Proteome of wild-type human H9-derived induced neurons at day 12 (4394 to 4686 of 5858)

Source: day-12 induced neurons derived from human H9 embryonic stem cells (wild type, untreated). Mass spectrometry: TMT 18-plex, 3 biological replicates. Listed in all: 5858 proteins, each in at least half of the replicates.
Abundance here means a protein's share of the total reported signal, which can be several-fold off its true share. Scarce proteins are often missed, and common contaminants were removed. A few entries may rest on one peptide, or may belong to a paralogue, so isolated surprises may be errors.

TAF5L [O75529]: 27 ppm; IMP3 [Q9NV31]: 27 ppm; TCEAL1 [Q15170]: 27 ppm; PARP2 [Q9UGN5]: 27 ppm; SMAP [O00193]: 27 ppm; TUBGCP4 [Q9UGJ1]: 27 ppm; FASTKD2 [Q9NYY8]: 27 ppm; TIAM2 [Q8IVF5]: 27 ppm; ODF2 [Q5BJF6]: 27 ppm; WDR89 [Q96FK6]: 27 ppm; RBM33 [Q96EV2]: 27 ppm; YTHDC2 [Q9H6S0]: 27 ppm; MARCHF5 [Q9NX47]: 27 ppm; NDUFB8 [O95169]: 27 ppm; UTP3 [Q9NQZ2]: 27 ppm; ATAD3B [Q5T9A4]: 27 ppm; RNF123 [Q5XPI4]: 27 ppm; GLT8D1 [Q68CQ7]: 27 ppm; THEM4 [Q5T1C6]: 27 ppm; CFAP20 [Q9Y6A4]: 27 ppm; BRIX1 [Q8TDN6]: 27 ppm; FAM114A2 [Q9NRY5]: 26 ppm.
VPS26B [Q4G0F5]: 26 ppm; NF2 [P35240]: 26 ppm; DCTPP1 [Q9H773]: 26 ppm; DAD1 [P61803]: 26 ppm; LRRFIP1 [Q32MZ4]: 26 ppm; MRPL37 [Q9BZE1]: 26 ppm; MRPS18B [Q9Y676]: 26 ppm; RIOK1 [Q9BRS2]: 26 ppm; MTARC1 [Q5VT66]: 26 ppm; IQGAP3 [Q86VI3]: 26 ppm; NDUFAF7 [Q7L592]: 26 ppm; TINF2 [Q9BSI4]: 26 ppm; AAMDC [Q9H7C9]: 26 ppm; NISCH [Q9Y2I1]: 26 ppm; GCLM [P48507]: 26 ppm; NUF2 [Q9BZD4]: 26 ppm; SHD [Q96IW2]: 26 ppm; NTHL1 [P78549]: 26 ppm; BCAP29 [Q9UHQ4]: 26 ppm; FRMD6 [Q96NE9]: 26 ppm; OTUD4 [Q01804]: 26 ppm; EXT2 [Q93063]: 26 ppm.
SRSF10 [O75494]: 26 ppm; TBC1D20 [Q96BZ9]: 26 ppm; NSL1 [Q96IY1]: 26 ppm; ZNF384 [Q8TF68]: 26 ppm; PPIP5K1 [Q6PFW1]: 26 ppm; RER1 [O15258]: 26 ppm; PRKX [P51817]: 26 ppm; ME1 [P48163]: 26 ppm; COASY [Q13057]: 26 ppm; NEUROD4 [Q9HD90]: 26 ppm; SLU7 [O95391]: 26 ppm; RGS12 [O14924]: 26 ppm; POGLUT1 [Q8NBL1]: 26 ppm; NEDD8-MDP1 [E9PL57]: 26 ppm; CACTIN [Q8WUQ7]: 26 ppm; UNC119B [A6NIH7]: 26 ppm; PAPSS2 [O95340]: 26 ppm; CANT1 [Q8WVQ1]: 26 ppm; AGRN [O00468]: 26 ppm; PLEKHO2 [Q8TD55]: 26 ppm; CPSF4 [O95639]: 26 ppm; CYLD [Q9NQC7]: 26 ppm.
LIPE [Q05469]: 26 ppm; LMOD1 [P29536]: 26 ppm; CREB5 [Q02930]: 26 ppm; DCUN1D5 [Q9BTE7]: 26 ppm; HERC4 [Q5GLZ8]: 26 ppm; TSR2 [Q969E8]: 26 ppm; NAXD [Q8IW45]: 25 ppm; NECAP2 [Q9NVZ3]: 25 ppm; PHKA2 [P46019]: 25 ppm; DPY19L1 [Q2PZI1]: 25 ppm; MAFG [O15525]: 25 ppm; ANTXR2 [P58335]: 25 ppm; MTMR9 [Q96QG7]: 25 ppm; SPC24 [Q8NBT2]: 25 ppm; EXOSC9 [Q06265]: 25 ppm; CBARP [Q8N350]: 25 ppm; IFT56 [A0AVF1]: 25 ppm; TUSC3 [Q13454]: 25 ppm; SLC25A5 [P05141]: 25 ppm; LETMD1 [Q6P1Q0]: 25 ppm; HEBP1 [Q9NRV9]: 25 ppm; EIF4E2 [B8ZZ50]: 25 ppm.
SF3B4 [Q15427]: 25 ppm; BIRC2 [Q13490]: 25 ppm; ZBTB39 [O15060]: 25 ppm; TLK1 [Q9UKI8]: 25 ppm; TRAF3IP1 [Q8TDR0]: 25 ppm; NELL2 [Q99435]: 25 ppm; ATP5B [F8W0P7]: 25 ppm; AP5Z1 [O43299]: 25 ppm; APPBP2 [Q92624]: 25 ppm; PAK5 [Q9P286]: 25 ppm; VPS33A [Q96AX1]: 25 ppm; ATP2B2 [Q01814]: 25 ppm; DNAJC21 [Q5F1R6]: 25 ppm; FRG1 [Q14331]: 25 ppm; NOL7 [Q9UMY1]: 25 ppm; ZBTB33 [Q86T24]: 25 ppm; CETN3 [O15182]: 25 ppm; ARHGAP5 [Q13017]: 25 ppm; TTN [Q8WZ42]: 25 ppm; BAG1 [Q99933]: 25 ppm; RHBDD2 [Q6NTF9]: 25 ppm; NTMT1 [Q9BV86]: 25 ppm.
CILP2 [Q8IUL8]: 25 ppm; GRIK3 [Q13003]: 25 ppm; MRPL55 [Q7Z7F7]: 25 ppm; RPL35 [P42766]: 25 ppm; ARAF [P10398]: 25 ppm; PDK1 [Q15118]: 25 ppm; SLC27A3 [Q5K4L6]: 25 ppm; TMEM201 [Q5SNT2]: 25 ppm; OBI1 [Q5W0B1]: 25 ppm; MED16 [Q9Y2X0]: 25 ppm; GRID2IP [A4D2P6]: 25 ppm; POLG [P54098]: 24 ppm; SH3KBP1 [Q96B97]: 24 ppm; XPO6 [Q96QU8]: 24 ppm; TBC1D2B [Q9UPU7]: 24 ppm; GIGYF1 [O75420]: 24 ppm; TULP3 [O75386]: 24 ppm; DYNC1I1 [O14576]: 24 ppm; POLR1B [Q9H9Y6]: 24 ppm; BDH2 [Q9BUT1]: 24 ppm; ASPSCR1 [Q9BZE9]: 24 ppm; POLR2L [P62875]: 24 ppm.
ABTB3 [A6QL63]: 24 ppm; SOX5 [P35711]: 24 ppm; OSGEP [Q9NPF4]: 24 ppm; BSCL2 [Q96G97]: 24 ppm; MAGI2 [Q86UL8]: 24 ppm; ACTR8 [Q9H981]: 24 ppm; CCNT2 [O60583]: 24 ppm; POLR1G [O15446]: 24 ppm; RCC1L [Q96I51]: 24 ppm; THSD7A [Q9UPZ6]: 24 ppm; NDUFAF3 [Q9BU61]: 24 ppm; GCC1 [Q96CN9]: 24 ppm; ZGPAT [Q8N5A5]: 24 ppm; SCAI [Q8N9R8]: 24 ppm; FUNDC2 [Q9BWH2]: 24 ppm; PTP4A1 [Q93096]: 24 ppm; MTCL1 [Q9Y4B5]: 24 ppm; TTL [Q8NG68]: 24 ppm; ARSA [P15289]: 24 ppm; SEMA7A [O75326]: 24 ppm; PATZ1 [Q9HBE1]: 24 ppm; B3GAT3 [O94766]: 24 ppm.
DMAC2L [Q99766]: 24 ppm; CDYL [Q9Y232]: 24 ppm; ORMDL2 [Q53FV1]: 24 ppm; FSAF1 [Q8NDD1]: 24 ppm; POLR3D [P05423]: 24 ppm; WDHD1 [O75717]: 24 ppm; APPL1 [Q9UKG1]: 24 ppm; MAK16 [Q9BXY0]: 24 ppm; GUCY1A2 [P33402]: 24 ppm; C1orf50 [Q9BV19]: 24 ppm; PEX13 [Q92968]: 24 ppm; PPP1CC [P36873]: 24 ppm; GAK [O14976]: 24 ppm; TGS1 [Q96RS0]: 24 ppm; SNRPE [P62304]: 24 ppm; GCAT [O75600]: 24 ppm; NDUFAF5 [Q5TEU4]: 24 ppm; MLXIP [Q9HAP2]: 24 ppm; EXOG [Q9Y2C4]: 24 ppm; TNFRSF10B [O14763]: 24 ppm; NAA20 [P61599]: 24 ppm; ADGRL3 [Q9HAR2]: 23 ppm.
ERCC5 [P28715]: 23 ppm; TPP1 [O14773]: 23 ppm; USP6NL [Q92738]: 23 ppm; MICOS13 [Q5XKP0]: 23 ppm; MYDGF [Q969H8]: 23 ppm; GMEB2 [Q9UKD1]: 23 ppm; PKD2 [Q13563]: 23 ppm; TMEM128 [Q5BJH2]: 23 ppm; IFI27L2 [Q9H2X8]: 23 ppm; CACNB3 [P54284]: 23 ppm; DDX4 [Q9NQI0]: 23 ppm; MSANTD2 [Q6P1R3]: 23 ppm; CRELD2 [Q6UXH1]: 23 ppm; HTRA2 [O43464]: 23 ppm; HMGXB4 [Q9UGU5]: 23 ppm; TEAD3 [Q99594]: 23 ppm; IDH3G [P51553]: 23 ppm; RTL8C [A6ZKI3]: 23 ppm; SCAP [Q12770]: 23 ppm; IRAK4 [Q9NWZ3]: 23 ppm; RCOR2 [Q8IZ40]: 23 ppm; MCC [P23508]: 23 ppm.
CLCN7 [P51798]: 23 ppm; ATP6AP2 [O75787]: 23 ppm; RIMOC1 [A6NDU8]: 23 ppm; ACBD5 [Q5T8D3]: 23 ppm; DHX35 [Q9H5Z1]: 23 ppm; CRTAC1 [Q9NQ79]: 23 ppm; DOHH [Q9BU89]: 23 ppm; ZNF277 [Q9NRM2]: 23 ppm; LRSAM1 [Q6UWE0]: 23 ppm; PTGFRN [Q9P2B2]: 23 ppm; MIEF1 [Q9NQG6]: 23 ppm; DPCD [Q9BVM2]: 23 ppm; PAM [P19021]: 23 ppm; ACYP2 [P14621]: 23 ppm; CTNNBIP1 [Q9NSA3]: 23 ppm; ZNF592 [Q92610]: 23 ppm; FAM136A [Q96C01]: 23 ppm; RALB [P11234]: 23 ppm; LPP [Q93052]: 23 ppm; WDR6 [Q9NNW5]: 23 ppm; KIF13A [Q9H1H9]: 23 ppm; KLHDC4 [Q8TBB5]: 23 ppm.
CDCA7L [Q96GN5]: 23 ppm; ARL6IP6 [Q8N6S5]: 23 ppm; IDS [P22304]: 23 ppm; FLAD1 [Q8NFF5]: 23 ppm; C19orf12 [Q9NSK7]: 23 ppm; HAUS1 [Q96CS2]: 23 ppm; RAB12 [Q6IQ22]: 23 ppm; ADARB2 [Q9NS39]: 23 ppm; TBC1D4 [O60343]: 23 ppm; DLGAP3 [O95886]: 23 ppm; POLRMT [O00411]: 23 ppm; AGO3 [Q9H9G7]: 23 ppm; RETSAT [Q6NUM9]: 23 ppm; IGFBP2 [P18065]: 23 ppm; REPS2 [Q8NFH8]: 23 ppm; FBXO38 [Q6PIJ6]: 23 ppm; MGAT1 [P26572]: 23 ppm; TIMMDC1 [Q9NPL8]: 23 ppm; CDC37L1 [Q7L3B6]: 23 ppm; AP3M2 [P53677]: 23 ppm; RTN4IP1 [Q8WWV3]: 23 ppm; SNX14 [Q9Y5W7]: 22 ppm.
RIOK2 [Q9BVS4]: 22 ppm; FADS1 [O60427]: 22 ppm; FAM169A [Q9Y6X4]: 22 ppm; HGH1 [Q9BTY7]: 22 ppm; RAB21 [Q9UL25]: 22 ppm; SNX8 [Q9Y5X2]: 22 ppm; ARMC9 [Q7Z3E5]: 22 ppm; RILPL1 [Q5EBL4]: 22 ppm; AP4M1 [O00189]: 22 ppm; FLJ22184 [F5H1R7]: 22 ppm; C6orf47 [O95873]: 22 ppm; PPM1L [Q5SGD2]: 22 ppm; TMEM165 [Q9HC07]: 22 ppm; PEAK1 [Q9H792]: 22 ppm; TRIM62 [Q9BVG3]: 22 ppm; COX7C [P15954]: 22 ppm; ZNF608 [Q9ULD9]: 22 ppm; CLPTM1L [Q96KA5]: 22 ppm; EIF2B5 [Q13144]: 22 ppm; EIPR1 [Q53HC9]: 22 ppm; WDR7 [Q9Y4E6]: 22 ppm; OTUD5 [Q96G74]: 22 ppm.
MEGF8 [Q7Z7M0]: 22 ppm; SMG9 [Q9H0W8]: 22 ppm; AGAP1 [E7EUN2]: 22 ppm; ABCA3 [Q99758]: 22 ppm; STXBP4 [Q6ZWJ1]: 22 ppm; RHOT1 [Q8IXI2]: 22 ppm; ZER1 [Q7Z7L7]: 22 ppm; COMMD1 [Q8N668]: 22 ppm; PIH1D1 [Q9NWS0]: 22 ppm; PACS2 [Q86VP3]: 22 ppm; STAT5A [P42229]: 22 ppm; OLFM1 [Q99784]: 22 ppm; SCRN2 [Q96FV2]: 22 ppm; MRPL58 [Q14197]: 22 ppm; TBC1D7 [Q9P0N9]: 22 ppm; KLHL25 [Q9H0H3]: 22 ppm; MTERF3 [Q96E29]: 22 ppm; CASC3 [O15234]: 22 ppm; SP1 [P08047]: 22 ppm; RBCK1 [Q9BYM8]: 22 ppm; SMG8 [Q8ND04]: 22 ppm; UBE2L6 [O14933]: 22 ppm.
PRC1 [O43663]: 22 ppm; TUBB2B [Q9BVA1]: 22 ppm; MMAB [Q96EY8]: 22 ppm; KIRREL1 [Q96J84]: 22 ppm; TRAK2 [O60296]: 22 ppm; DOT1L [Q8TEK3]: 22 ppm; SEZ6L [Q9BYH1]: 22 ppm.